## BT_0757 (Beta-galactosidase) in Bacteroides thetaiotaomicron

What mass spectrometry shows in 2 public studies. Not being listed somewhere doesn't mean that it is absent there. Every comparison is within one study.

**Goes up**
egg-white protein vs glucose as sole carbon source [Bacteroides thetaiotaomicron VPI-5482 cultures in minimal medium]: 2.2x (n=3)
rokA (glucokinase) deletion vs wild type [whole cells of Bacteroides thetaiotaomicron VPI-5482]: 3.3x (n=5)
rokA deletion in ppGpp0 background vs ppGpp0 alone [whole cells of Bacteroides thetaiotaomicron VPI-5482]: 4.5x (n=6)